Rattus norvegicus Collagen type XV alpha 1 chain (Col15a1)

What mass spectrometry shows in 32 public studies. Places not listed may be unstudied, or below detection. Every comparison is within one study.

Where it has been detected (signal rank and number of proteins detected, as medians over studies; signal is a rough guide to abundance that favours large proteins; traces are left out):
- trigeminal ganglion [#430 of 4800 (1 study)]
- biotube graft [#300 of 1600 (1 study)]
- heart [#460 of 3200 (8 studies, middle half 390 to 650)]
- left atrium [#840 of 5600 (1 study)]
- skeletal muscle [#670 of 3400 (1 study)]
- right atrium [#880 of 5700 (1 study)]
- prostate [#830 of 3900 (1 study)]
- heart left ventricle [#850 of 3400 (3 studies, 420 to 880)]
- right ventricle [#1100 of 5300 (1 study)]
- cochlea [#680 of 2000 (1 study)]
- tibialis anterior muscle [#410 of 640 (1 study)]
- left ventricle [#1300 of 5400 (1 study)]
- urine [#870 of 1900 (1 study)]
- lung [#2000 of 7600 (2 studies, 900 to 3200)]
- submandibular gland [#1600 of 4700 (1 study)]
- kidney [#2000 of 6200 (4 studies, 1500 to 3100)]
- testis [#2200 of 4400 (2 studies, 1500 to 2900)]
- ovary [#1700 of 2400 (1 study)]
- cardiomyocyte-neuron co-culture [#1700 of 2500 (1 study)]
- RCS cells [#2000 of 3400 (1 study)]
- cardiomyocytes [#2400 of 4000 (1 study)]
- atrial cardiomyocytes [#2900 of 4400 (1 study)]
- glomerulus [#4300 of 6200 (1 study)]

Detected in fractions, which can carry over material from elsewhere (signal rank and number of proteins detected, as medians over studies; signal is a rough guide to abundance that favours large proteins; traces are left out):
- right ventricle, mitochondria [#410 of 2500 (1 study)]

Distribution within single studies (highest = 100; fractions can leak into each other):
- skeletal muscle 100, lung 71, kidney 31, testis 15

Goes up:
- Tbx18 transduction vs GFP transduction [neonatal rat ventricular myocytes in culture]: 1.6x (n=5)

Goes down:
- angiotumoroid (tumor cells plus microvascular fragments) vs tumor cell spheroid [angiotumoroids of primary rat breast tumor cells co-cultured with adipose-derived microvascular fragments in low-attachment culture vs spheroids of primary rat breast tumor cells grown in low-attachment culture]: 2.9x (n=4)
- angiotumoroid (tumor cells plus microvascular fragments) vs microvascular fragment spheroid [angiotumoroids of primary rat breast tumor cells co-cultured with adipose-derived microvascular fragments in low-attachment culture vs spheroids of rat adipose-derived microvascular fragments grown in low-attachment culture]: 2.9x (n=4)

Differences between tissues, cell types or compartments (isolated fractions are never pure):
- defect callus with scaffold vs contralateral bone, non-diabetic rats, 21 days [femoral bone tissue of rats]: 1.5x higher (n=4)
- defect callus with scaffold vs contralateral bone, diabetic rats, 21 days [femoral bone tissue of rats]: 1.4x higher (n=4)
- left atrium vs left ventricle [heart tissue of rats]: 1.7x higher (n=3)
- lung vs kidney [Rattus norvegicus]: 2.2x higher (n=4)
- leg muscle vs kidney [Rattus norvegicus]: 3.5x higher (n=4)
- testis vs kidney [Rattus norvegicus]: 2x lower (n=4)